Cer 42:2;O2

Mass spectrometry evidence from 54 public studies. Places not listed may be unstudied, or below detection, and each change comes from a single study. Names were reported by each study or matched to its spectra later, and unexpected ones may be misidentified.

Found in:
- blood plasma (Homo sapiens) — 9 studies
- blood serum (Homo sapiens) — 3 studies
- bone marrow-derived macrophages (Mus musculus) — 3 studies
- cerebral cortex (Mus musculus) — 3 studies
- blood plasma (Rattus norvegicus) — 3 studies
- peritoneal macrophages (Mus musculus) — 2 studies
- basal ganglia (Mus musculus) — 2 studies
- cerebellum (Mus musculus) — 2 studies
- hippocampus (Mus musculus) — 2 studies
- hypothalamus (Mus musculus) — 2 studies
- medulla (Mus musculus) — 2 studies
- midbrain (Mus musculus) — 2 studies
- olfactory bulb (Mus musculus) — 2 studies
- pons (Mus musculus) — 2 studies
- thalamus (Mus musculus) — 2 studies
- heart (Mus musculus) — 2 studies
- liver (Mus musculus) — 2 studies
- follicular fluid (Bos taurus) — 1 study
- duodenum (Canis lupus familiaris) — 1 study
- ileum (Canis lupus familiaris) — 1 study
- colon (Canis lupus familiaris) — 1 study
- rectum (Canis lupus familiaris) — 1 study
- skeletal muscle (Danio rerio) — 1 study
- MDA-MB-468 cells (Homo sapiens) — 1 study
- subcutaneous adipose tissue (Homo sapiens) — 1 study
- visceral adipose tissue (Homo sapiens) — 1 study
- SKOV3IP1 cells (Homo sapiens) — 1 study
- urine (Homo sapiens) — 1 study
- kidney (Homo sapiens) — 1 study
- K562 cells (Homo sapiens) — 1 study
- tongue (Homo sapiens) — 1 study
- jejunum lumen (Homo sapiens) — 1 study
- liver (Homo sapiens) — 1 study
- BE(2) cells (Homo sapiens) — 1 study
- CHLA-122 cells (Homo sapiens) — 1 study
- CHLA-15 cells (Homo sapiens) — 1 study
- HCT116 cells (Homo sapiens) — 1 study
- umbilical cord blood plasma (Homo sapiens) — 1 study
- cord blood plasma (Homo sapiens) — 1 study
- A375 cells (Homo sapiens) — 1 study
- MIA PaCa-2 cells (Homo sapiens) — 1 study
- frontal cortex (Homo sapiens) — 1 study
- RCC4 cells (Homo sapiens) — 1 study
- juvenile whole animal (Metacarcinus magister) — 1 study
- blood plasma (Mus musculus) — 1 study
- cecal contents (Mus musculus) — 1 study
- proximal small intestine (Mus musculus) — 1 study
- distal small intestine (Mus musculus) — 1 study
- gastric antrum (Mus musculus) — 1 study
- gastric corpus (Mus musculus) — 1 study
- lung airways (Mus musculus) — 1 study
- blood serum (Mus musculus) — 1 study
- blood serum (Mus musculus with Toxoplasma gondii) — 1 study
- liver tumor (Mus musculus) — 1 study
- feces (Mus musculus) — 1 study
- leaf (Ocimum basilicum) — 1 study
- blood serum (Rattus norvegicus) — 1 study
- hippocampus (Rattus norvegicus) — 1 study
- gastrocnemius muscle (Rattus norvegicus) — 1 study
- heart (Rattus norvegicus) — 1 study
- kidney (Rattus norvegicus) — 1 study
- lung (Rattus norvegicus) — 1 study
- liver (Rattus norvegicus) — 1 study
- brown adipose tissue (Rattus norvegicus) — 1 study
- white adipose tissue (Rattus norvegicus) — 1 study
- optic chiasm (Xenopus laevis) — 1 study

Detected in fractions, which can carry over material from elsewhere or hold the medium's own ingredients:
- culture medium (Cricetulus griseus) — 1 study
- blood plasma, HDL (Homo sapiens) — 1 study
- frontal cortex, extracellular vesicles (Homo sapiens) — 1 study
- gastric corpus, isolated glands (Mus musculus) — 1 study
- gastric antrum, isolated glands (Mus musculus) — 1 study

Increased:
- feces of adult C57BL/6 mice | specific-pathogen-free microbiota vs germ-free | 5.8x (n=6)
- human HCT 116 colon carcinoma cells | outer layer of 3D spheroid vs 2D monolayer | 1.5x (n=4)
- human MDA-MB-468 breast cancer cells | 370 µM homocysteine for 8 h vs 100 µM methionine at 0 h | 1.5x (n=3)
- tongue epithelial tissue of oral cancer patients | oral squamous cell carcinoma vs healthy contralateral tongue tissue | 3.6x (n=10)

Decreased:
- plasma of 36-week-old non-obese diabetic (NOD) mice | diabetic (type 1 diabetes) vs non-diabetic | 3x (n=30)
- blood plasma of rats fed a high-fat diet vs blood plasma of rats fed a low-fat control diet | high-fat diet vs low-fat control diet, before meal | 1.8x (n=10)
- blood plasma of rats fed a high-fat diet vs blood plasma of rats fed a low-fat control diet | high-fat diet vs low-fat control diet, after meal | 1.6x (n=10)
- bone marrow-derived macrophages from mice | LPS plus IFNγ vs untreated | 2.7x (n=4)
- cerebellum of male and female C57BL/6NCrl mice | 16 weeks vs 3 weeks old | 2.1x (n=16)

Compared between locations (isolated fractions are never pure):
- Canis lupus familiaris | colon vs ileum | 3.4x lower (n=6)
- Homo sapiens | cord blood vs first trimester maternal plasma | 1.6x lower (n=44)
- Mus musculus | gastric corpus vs gastric antrum | 3.2x higher (n=6)